# Drosophila melanogaster obe (Obelus)

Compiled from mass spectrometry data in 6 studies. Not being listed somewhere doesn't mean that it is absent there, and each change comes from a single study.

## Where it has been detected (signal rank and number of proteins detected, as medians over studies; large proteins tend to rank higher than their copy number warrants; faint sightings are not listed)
- S2R+ cells — rank 1300 of 4200 (1 study)
- prepupa — rank 3000 of 6900 (1 study)
- larva — rank 3000 of 5000 (1 study)
- testis — rank 3200 of 5700 (1 study)

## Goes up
- RpS3 heterozygous mutant vs wild type — wing imaginal discs of third-instar larvae of Drosophila melanogaster — 1.9-fold (n=3)

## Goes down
- additional heterozygous Xrp1 M2-73 mutation vs RpS3 heterozygous mutant alone — wing imaginal discs of third-instar larvae of Drosophila melanogaster — 1.7-fold (n=3)

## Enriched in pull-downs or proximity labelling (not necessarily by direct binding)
- cytosolic V5-TurboID vs lacZ without TurboID — NeutrAvidin pull-downs of biotinylated proteins from fat body of Drosophila melanogaster larvae 0 h after wing imaginal disc ablation — 7.2-fold (n=3)
- cytosolic V5-TurboID vs lacZ without TurboID — NeutrAvidin pull-downs of biotinylated proteins from fat body of non-ablated Drosophila melanogaster larvae, sampled at the 0 h time point — 11-fold (n=3)
- anti-BRP immunoprecipitation vs IgG control — immunoprecipitates from synaptosome preparations of adult Drosophila melanogaster heads — 6.4-fold (n=4)